# Homo sapiens RNA-binding protein FUS (FUS) (entries 1 to 291 of 1166)

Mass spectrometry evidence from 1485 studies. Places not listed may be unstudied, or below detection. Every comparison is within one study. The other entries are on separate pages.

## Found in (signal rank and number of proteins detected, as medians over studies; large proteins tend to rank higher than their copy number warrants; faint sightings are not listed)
- H1975 cells	rank 36 of 3000 (1 study)
- pluripotent stem cells	rank 51 of 5600 (1 study)
- BeWo b30 cells	rank 52 of 4000 (1 study)
- Huh7 xenograft tumor (Homo sapiens with Mus musculus)	rank 63 of 4400 (1 study)
- telencephalic organoids	rank 73 of 5900 (1 study)
- H460 cells	rank 68 of 4800 (2 studies, 13 to 120)
- glioma stem cells	rank 100 of 7000 (3 studies, 84 to 520)
- NLF cells	rank 79 of 3600 (1 study)
- ERα-CALUX cells	rank 93 of 4700 (1 study)
- NBL-S cells	rank 88 of 3900 (1 study)
- BT40 cells	rank 100 of 4600 (1 study)
- OPM-2 cells	rank 140 of 8100 (1 study)
- 1411H cells	rank 72 of 2100 (1 study)
- hCMEC/D3 cells	rank 120 of 5500 (2 studies, 68 to 170)
- PNT1A cells	rank 120 of 5300 (1 study)
- lymphoma cell lines	rank 160 of 9100 (1 study)
- frontal lobe	rank 94 of 3000 (1 study)
- neurons	rank 140 of 5800 (1 study)
- SK-N-BE(2) cells	rank 150 of 6600 (2 studies, 130 to 160)
- chorionic villus	rank 48 of 680 (1 study)
- HCT-15 cells	rank 140 of 5900 (2 studies, 140 to 150)
- H1944 cells	rank 98 of 2700 (1 study)
- neural retina	rank 55 of 810 (1 study)
- double-positive cells	rank 150 of 5800 (1 study)
- OV231 cells	rank 170 of 7200 (1 study)
- A375R cells	rank 160 of 5600 (1 study)
- Flp-In T-REx 293 cells	rank 200 of 8300 (1 study)
- NT2 cells	rank 180 of 6100 (2 studies, 140 to 210)
- imBMEP-A cells	rank 130 of 3500 (1 study)
- transplanted colon organoids	rank 150 of 4700 (1 study)
- Merkel cell carcinoma xenograft tumor (Homo sapiens with Mus musculus)	rank 230 of 11000 (1 study)
- SK-MEL-2 cells	rank 200 of 8000 (1 study)
- TEX cells	rank 190 of 6800 (1 study)
- diffuse intrinsic pontine glioma cells	rank 120 of 2600 (1 study)
- neural progenitor cells	rank 180 of 5700 (5 studies, 81 to 380)
- patient-derived glioblastoma cells	rank 150 of 4100 (1 study)
- OCI-AML3 cells	rank 160 of 4300 (3 studies, 96 to 280)
- mammary xenograft tumor (Homo sapiens with Mus musculus)	rank 220 of 8100 (1 study)
- iPSC-derived cardiomyocyte differentiation culture	rank 160 of 4400 (1 study)
- SK-N-BE(2) cells (Homo sapiens with Human alphaherpesvirus 3)	rank 180 of 5600 (1 study)
- LUHMES cells	rank 170 of 4700 (2 studies, 160 to 180)
- LGG275 astrocytoma cells	rank 180 of 5300 (1 study)
- Expi293F cells	rank 150 of 3400 (1 study)
- SK-MEL-147 cells	rank 230 of 8000 (1 study)
- EA.hy926 cells	rank 230 of 7900 (2 studies, 120 to 340)
- CuFi-5 cells	rank 160 of 3700 (1 study)
- neuroblastoma cells	rank 100 of 1600 (3 studies, 91 to 340)
- HEL cells	rank 190 of 5500 (1 study)
- H1299 cells	rank 220 of 7300 (3 studies, 200 to 790)
- B-ALL cells	rank 110 of 1800 (1 study)
- EBC-1 cells	rank 190 of 5000 (2 studies, 120 to 260)
- IMR-32 cells	rank 150 of 3200 (1 study)
- SU.86.86 cells	rank 240 of 7900 (1 study)
- LP-1 cells	rank 250 of 8100 (1 study)
- brain organoids (Homo sapiens with Oropouche virus)	rank 200 of 5200 (1 study)
- KYSE-270 cells	rank 250 of 8300 (1 study)
- neural stem cells	rank 260 of 8400 (2 studies, 84 to 430)
- MFM223 and MDA-MB-231 cells	rank 240 of 6900 (1 study)
- H1688 cells	rank 130 of 2200 (1 study)
- peripheral blood AML blasts	rank 210 of 5500 (1 study)
- NCI-H23 cells	rank 210 of 5400 (2 studies, 140 to 280)
- OVCAR-3 cells	rank 240 of 7300 (3 studies, 75 to 540)
- kidney organoids	rank 180 of 3800 (2 studies, 130 to 220)
- OVCAR-8 cells	rank 220 of 6000 (3 studies, 120 to 660)
- DKFZ-BT40 cells	rank 220 of 5600 (1 study)
- OCI-AML2 cells	rank 210 of 5200 (2 studies, 190 to 230)
- Huh7 cells (Homo sapiens with MERS coronavirus)	rank 240 of 6900 (1 study)
- THP-1 cells (Homo sapiens with Mycobacterium marinum)	rank 160 of 3100 (1 study)
- BLM cells	rank 260 of 7700 (1 study)
- melanoma tumor	rank 160 of 2700 (1 study)
- SW48 cells	rank 170 of 3400 (1 study)
- Jurkat cells	rank 230 of 5600 (19 studies, middle half 200 to 400)
- medulloblastoma	rank 270 of 7700 (2 studies, 230 to 300)
- LPS141 cells	rank 280 of 8200 (1 study)
- Ewing sarcoma cells	rank 260 of 7300 (1 study)
- LS174T cells	rank 210 of 4700 (2 studies)
- MDA-MB-436 cells	rank 120 of 1600 (1 study)
- A375 cells	rank 230 of 5600 (16 studies, middle half 180 to 420)
- Flp-In 293 cells	rank 270 of 7700 (1 study)
- iPSC-derived podocytes	rank 180 of 3400 (1 study)
- peripheral blood leukemia cells	rank 230 of 5600 (3 studies, 230 to 240)
- cerebral organoids	rank 230 of 5400 (9 studies, middle half 160 to 450)
- trophectoderm-like cells	rank 290 of 8600 (1 study)
- AGS cells	rank 230 of 5300 (3 studies, 150 to 430)
- CCRF-CEM cells	rank 190 of 3600 (1 study)
- OMM2.3 cells	rank 180 of 3300 (1 study)
- iPSC-derived neurons	rank 260 of 6800 (6 studies, 190 to 680)
- Ewing sarcoma xenograft tumors (Homo sapiens with Mus musculus)	rank 230 of 5600 (1 study)
- gastric cancer cell lines	rank 270 of 7500 (1 study)
- mobilized peripheral blood CD34+ cells	rank 290 of 8300 (1 study)
- KARPAS-45 cells	rank 180 of 3400 (1 study)
- B cells	rank 170 of 2900 (3 studies, 78 to 2200)
- HAP1 cells	rank 270 of 7000 (12 studies, middle half 130 to 600)
- HSB-2 cells	rank 190 of 3300 (1 study)
- HGEK-16 gingival keratinocytes	rank 180 of 3100 (1 study)
- H441 cells	rank 280 of 7600 (3 studies, 110 to 1700)
- neural stem cell spheroids	rank 170 of 2600 (1 study)
- pheochromocytoma cells	rank 200 of 3600 (1 study)
- NT2-D1 cells	rank 230 of 4800 (1 study)
- intrahepatic cholangiocarcinoma cell lines	rank 170 of 2700 (1 study)
- KM12L4a cells	rank 250 of 5600 (1 study)
- MV4-11 cells	rank 260 of 6300 (6 studies, 130 to 330)
- HEK293 cells	rank 240 of 5400 (53 studies, middle half 180 to 400)
- BT-474 cells	rank 260 of 6100 (3 studies, 190 to 290)
- PEO1 cells	rank 270 of 6300 (1 study)
- P12-ICHIKAWA cells	rank 200 of 3300 (1 study)
- SCC13 cells	rank 220 of 4400 (1 study)
- AML cells	rank 260 of 5800 (4 studies, 60 to 790)
- iPSC-derived midbrain progenitor cells	rank 280 of 6700 (1 study)
- CD4+ T cells	rank 250 of 5200 (4 studies, 61 to 1000)
- HT-1080 cells	rank 230 of 4600 (4 studies, 75 to 630)
- 22Rv1 cells	rank 240 of 5100 (9 studies, middle half 140 to 520)
- medulloblastoma tumor	rank 310 of 8300 (1 study)
- SCC-25 cells	rank 200 of 3300 (1 study)
- SH-SY5Y cells	rank 290 of 7100 (16 studies, middle half 200 to 500)
- HGEK-16 gingival keratinocytes (Homo sapiens with Aggregatibacter aphrophilus)	rank 200 of 3300 (1 study)
- HEK293T cells	rank 240 of 4700 (48 studies, middle half 150 to 450)
- leukemic stem/progenitor cells	rank 310 of 7800 (1 study)
- HK-2 cells (Homo sapiens with Severe acute respiratory syndrome coronavirus 2)	rank 230 of 4300 (1 study)
- TIG-3 cells	rank 290 of 6700 (1 study)
- SU-DIPGXIII cells	rank 180 of 2600 (1 study)
- cultured cancer cells	rank 320 of 8300 (1 study)
- SK-BR-3 cells	rank 240 of 4500 (2 studies, 85 to 390)
- HGEK-16 gingival keratinocytes (Homo sapiens with Aggregatibacter aphrophilus with Aggregatibacter actinomycetemcomitans)	rank 210 of 3300 (1 study)
- SK-N-SH cells (Homo sapiens with Severe acute respiratory syndrome coronavirus 2)	rank 240 of 4600 (1 study)
- HepG2 cells	rank 270 of 5700 (22 studies, middle half 200 to 660)
- hematopoietic stem cells	rank 210 of 3500 (1 study)
- OV81.2 cells	rank 310 of 7200 (1 study)
- induced pluripotent stem cells	rank 310 of 7000 (20 studies, middle half 230 to 540)
- pluripotent stem cell-derived neurons	rank 240 of 4100 (1 study)
- HEK293 Flp-In cells	rank 340 of 8400 (1 study)
- A549-ACE2 cells (Homo sapiens with Severe acute respiratory syndrome-related coronavirus)	rank 280 of 5700 (1 study)
- T-REx-293 cells	rank 320 of 7100 (2 studies, 220 to 410)
- LS180 cells	rank 390 of 11000 (1 study)
- OCI-AML5 cells	rank 290 of 5900 (1 study)
- HSC-6 cells	rank 220 of 3200 (1 study)
- MIA PaCa-2 cells	rank 270 of 5000 (12 studies, middle half 230 to 410)
- SUP-T1 cells	rank 200 of 2700 (2 studies, 140 to 260)
- WaGa cells (Homo sapiens with Merkel cell polyomavirus)	rank 250 of 4200 (1 study)
- RPMI-8226 cells	rank 270 of 4900 (3 studies, 210 to 320)
- liver sinusoidal endothelial cells	rank 320 of 6800 (1 study)
- LOUCY cells	rank 230 of 3600 (1 study)
- brain endothelial cells	rank 360 of 8500 (1 study)
- pancreatic cancer cell lines	rank 230 of 3500 (1 study)
- AC16 cells	rank 320 of 6500 (2 studies, 170 to 460)
- DKFZ-BT66 cells	rank 300 of 5700 (1 study)
- K562 cells	rank 300 of 5900 (24 studies, middle half 210 to 530)
- A2780 cells	rank 310 of 6100 (4 studies, 220 to 400)
- Mono-Mac-6 cells	rank 310 of 6000 (1 study)
- liver metastasis	rank 330 of 7000 (1 study)
- ALL-SIL cells	rank 230 of 3300 (1 study)
- ECRF24 cells	rank 230 of 3300 (1 study)
- NCI-H660 cells	rank 390 of 9500 (1 study)
- MKL-1 cells (Homo sapiens with Merkel cell polyomavirus)	rank 250 of 3900 (1 study)
- SK-HEP-1 cells	rank 240 of 3600 (1 study)
- tumor pericytes	rank 300 of 5600 (1 study)
- JHOC-5 cells	rank 340 of 6900 (2 studies, 52 to 620)
- NCI-H2030 cells	rank 320 of 6500 (2 studies, 320 to 330)
- A549 cells (Homo sapiens with Influenza A virus)	rank 340 of 7100 (4 studies, 190 to 540)
- HD-MB03 cells	rank 270 of 4300 (2 studies, 160 to 380)
- THP-1 cells	rank 270 of 4400 (19 studies, middle half 210 to 350)
- SK-MEL-239 cells	rank 280 of 4700 (1 study)
- T cells	rank 250 of 3700 (7 studies, 120 to 980)
- LX-2 cells	rank 360 of 7300 (2 studies, 330 to 380)
- KG-1a cells	rank 330 of 6000 (1 study)
- MEL202 R625G-DEG cells	rank 380 of 7900 (1 study)
- C-28/I2 cells	rank 260 of 3800 (1 study)
- MOLT-16 cells	rank 250 of 3400 (1 study)
- NCI-H1975 cells	rank 320 of 5500 (2 studies, 280 to 350)
- prostate cancer organoids	rank 360 of 7100 (1 study)
- LN-18 cells	rank 200 of 2300 (1 study)
- skeletal muscle organoids	rank 130 of 920 (1 study)
- trophectoderm stem cells	rank 240 of 3000 (1 study)
- 1321N1 cells	rank 450 of 11000 (1 study)
- Huh7 cells (Homo sapiens with SARS coronavirus)	rank 350 of 6500 (1 study)
- ACH-3P cells	rank 220 of 2600 (1 study)
- SK-N-BE(2)-C cells	rank 300 of 4700 (1 study)
- kidney endothelial cells	rank 400 of 8500 (1 study)
- SK-N-SH cells	rank 250 of 3300 (1 study)
- NALM-6 cells	rank 390 of 8100 (1 study)
- U-87 MG cells	rank 380 of 7400 (3 studies, 74 to 820)
- ACHN cells	rank 260 of 3400 (1 study)
- SNU-387 cells	rank 350 of 6300 (2 studies, 240 to 460)
- 2102Ep cells	rank 250 of 3200 (1 study)
- TT cells	rank 400 of 8100 (1 study)
- Huh7 cells	rank 370 of 6900 (13 studies, middle half 170 to 890)
- HGEK-16 gingival keratinocytes (Homo sapiens with Aggregatibacter actinomycetemcomitans)	rank 260 of 3300 (1 study)
- SIG-M5 cells	rank 340 of 5800 (1 study)
- acute myeloid leukemia cells	rank 290 of 4300 (1 study)
- breast cell lines	rank 220 of 2300 (1 study)
- SK-N-SH cells (Homo sapiens with West Nile virus)	rank 260 of 3200 (1 study)
- SET-2 cells	rank 350 of 5900 (1 study)
- PeTa cells	rank 280 of 3700 (1 study)
- SK-N-SH cells (Homo sapiens with Japanese encephalitis virus)	rank 260 of 3200 (1 study)
- embryonic stem cells	rank 390 of 7100 (6 studies, 160 to 1200)
- CD34+ bone marrow cells	rank 300 of 4100 (1 study)
- PL45 cells	rank 230 of 2500 (1 study)
- ovarian tumor	rank 400 of 7300 (3 studies, 230 to 460)
- choroid plexus organoids	rank 370 of 6300 (1 study)
- SW620 cells	rank 330 of 5000 (6 studies, 150 to 1700)
- MDA-MB-435 cells	rank 210 of 2000 (1 study)
- OCI cells	rank 250 of 2900 (1 study)
- iPSC-derived neural cells	rank 430 of 8300 (1 study)
- A549 cells (Homo sapiens with Influenza B virus)	rank 350 of 5300 (1 study)
- HUVEC-CS cells	rank 360 of 5900 (1 study)
- MOLM-13 cells	rank 330 of 4800 (4 studies, 290 to 380)
- ML-2 cells	rank 360 of 5800 (1 study)
- UT-7 cells	rank 360 of 5900 (1 study)
- PEER cells	rank 280 of 3400 (1 study)
- MelJuSo cells	rank 340 of 5000 (2 studies, 310 to 370)
- Ishikawa cells	rank 350 of 5400 (2 studies, 270 to 430)
- HBEC3-KT cells	rank 330 of 4600 (1 study)
- Burkitt lymphoma tumor	rank 340 of 4900 (1 study)
- pericytes (Homo sapiens with Severe acute respiratory syndrome coronavirus 2)	rank 390 of 6500 (1 study)
- RS4;11 cells	rank 370 of 5800 (1 study)
- DU145 cells	rank 380 of 6200 (2 studies, 250 to 520)
- peripheral blood leukocytes	rank 310 of 4100 (1 study)
- RD cells	rank 430 of 7700 (2 studies, 300 to 560)
- endometrium	rank 310 of 4000 (1 study)
- cortical neurons	rank 230 of 2200 (1 study)
- MM6 cells	rank 380 of 5900 (1 study)
- HPB-ALL cells	rank 280 of 3200 (1 study)
- cholangiocytes	rank 430 of 7500 (1 study)
- HMEC-1 cells	rank 290 of 3300 (1 study)
- COR-L24 cells	rank 470 of 8500 (1 study)
- articular chondrocytes	rank 430 of 7200 (1 study)
- inner foreskin	rank 120 of 580 (1 study)
- differentiated SH-SY5Y cells	rank 180 of 1300 (1 study)
- 293T cells	rank 370 of 5400 (2 studies, 270 to 470)
- PANC-1 and stellate cell co-culture	rank 240 of 2200 (1 study)
- SUM159PT cells	rank 380 of 5500 (5 studies, 120 to 880)
- ARPE-19 cells	rank 420 of 6600 (2 studies, 280 to 550)
- lung endothelial cells	rank 470 of 8500 (1 study)
- umbilical vein endothelial cells	rank 330 of 4100 (6 studies, 230 to 1200)
- Huh1 cells	rank 400 of 5900 (2 studies, 190 to 600)
- HMy2.C1R cells	rank 460 of 7700 (1 study)
- BT12 cells	rank 250 of 2400 (1 study)
- MDA-MB-468 cells	rank 380 of 5400 (4 studies, 330 to 700)
- A549 cells	rank 420 of 6200 (29 studies, middle half 190 to 700)
- HPDE cells	rank 270 of 2500 (1 study)
- PC-3 cells	rank 410 of 5800 (10 studies, middle half 230 to 810)
- luminal progenitor cells	rank 410 of 5800 (1 study)
- ChiPS4 cells	rank 330 of 3900 (1 study)
- low-density neutrophils	rank 300 of 3200 (1 study)
- THP-1 macrophages	rank 340 of 4000 (10 studies, middle half 230 to 380)
- SKOV3-IP1 cells	rank 420 of 6300 (1 study)
- 293T cells (Homo sapiens with Severe acute respiratory syndrome coronavirus 2)	rank 470 of 7600 (1 study)
- Panc-1 cells	rank 390 of 5300 (9 studies, middle half 280 to 500)
- bladder cancer cell lines	rank 380 of 4900 (1 study)
- NCI-H1650 cells	rank 310 of 3300 (1 study)
- PLB-985 cells	rank 420 of 5900 (1 study)
- BT-20 cells	rank 420 of 6000 (2 studies, 290 to 550)
- MUTZ-3 cells	rank 350 of 4200 (1 study)
- blastocyst	rank 420 of 5800 (1 study)
- Huh7 cells (Homo sapiens with Severe acute respiratory syndrome coronavirus 2)	rank 420 of 5900 (2 studies, 350 to 490)
- RKO cells	rank 400 of 5200 (9 studies, middle half 250 to 640)
- EGI-1 cells	rank 420 of 5800 (1 study)
- T-ALL cells	rank 380 of 4800 (2 studies, 110 to 650)
- A431/CCKBR cells	rank 330 of 3500 (1 study)
- U2OS cells	rank 380 of 4800 (20 studies, middle half 230 to 540)
- MCF7 cells	rank 360 of 4200 (36 studies, middle half 260 to 470)
- hESC-derived organoids	rank 470 of 7200 (1 study)
- HEL92.1.7 cells	rank 420 of 5800 (1 study)
- EOL-1 cells	rank 420 of 5900 (1 study)
- AML blasts	rank 420 of 5800 (2 studies, 320 to 530)
- Capan-2 cells	rank 270 of 2400 (3 studies, 220 to 1100)
- kidney tubules	rank 390 of 5000 (1 study)
- AC16 cells (Homo sapiens with Severe acute respiratory syndrome coronavirus 2)	rank 370 of 4400 (1 study)
- teratoma	rank 330 of 3400 (1 study)
- pancreatic duct-like organoids	rank 410 of 5200 (2 studies, 210 to 610)
- THP-1 cells (Homo sapiens with Semliki Forest virus)	rank 400 of 4900 (1 study)
- astrocytes (Homo sapiens with Human immunodeficiency virus 1 with Severe acute respiratory syndrome coronavirus 2)	rank 420 of 5600 (1 study)
- outer foreskin	rank 140 of 600 (1 study)
- liver endothelial cells	rank 530 of 8400 (1 study)
- patient-derived tumoroids	rank 470 of 6600 (1 study)
- CD8+ CAR-T cells	rank 460 of 6400 (1 study)
- PC-3 and PC-3M cells	rank 300 of 2600 (1 study)
- induced neurons	rank 440 of 5900 (5 studies, 200 to 2300)
- C3A cells	rank 340 of 3400 (1 study)
- RD cells (Homo sapiens with Enterovirus A71)	rank 300 of 2600 (1 study)
- IGROV1 cells	rank 420 of 5200 (1 study)
- brain microvascular endothelial cells	rank 410 of 4900 (5 studies, 110 to 670)
- SD-1 cells	rank 450 of 5700 (1 study)
- HCT116 cells	rank 420 of 4900 (33 studies, middle half 300 to 660)
- MDA-MB-231 cells	rank 380 of 4100 (39 studies, middle half 260 to 530)
- iPSC-derived neural stem cells (Homo sapiens with Zika virus)	rank 230 of 1500 (1 study)
- iPSC-derived cardiomyocytes	rank 400 of 4600 (8 studies, middle half 160 to 550)
- BE(2)-C cells	rank 440 of 5400 (2 studies, 120 to 760)
- oral squamous cell carcinoma	rank 400 of 4600 (1 study)
- HFE cells	rank 240 of 1700 (1 study)
- iPSC-derived cortical neurons	rank 440 of 5500 (2 studies, 120 to 770)